## Dmel\CG5916, Growth hormone-regulated TBC protein 1 in Drosophila melanogaster

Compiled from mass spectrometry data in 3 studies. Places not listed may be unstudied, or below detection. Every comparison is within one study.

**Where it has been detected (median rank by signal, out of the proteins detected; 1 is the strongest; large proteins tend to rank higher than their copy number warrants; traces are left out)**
- head: rank 2800 of 5800 (2 studies, 2600 to 2900)
- larva: rank 3200 of 5000 (1 study)
- prepupa: rank 4700 of 6900 (1 study)